== Gallus gallus CCNB2 G2/mitotic-specific cyclin-B2 ==

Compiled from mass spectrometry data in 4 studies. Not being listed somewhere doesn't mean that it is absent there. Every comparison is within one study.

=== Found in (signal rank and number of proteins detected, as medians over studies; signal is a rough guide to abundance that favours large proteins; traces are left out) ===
- DT40 cells; #1200 of 5100 (2 studies, 440 to 2000)
- DF-1 cells; #1900 of 2800 (1 study)
- midbrain; #3300 of 5800 (1 study)

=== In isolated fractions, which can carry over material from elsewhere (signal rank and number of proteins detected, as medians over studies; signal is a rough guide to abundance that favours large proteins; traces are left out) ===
- DT40 cells, chromatin; #690 of 4200 (1 study)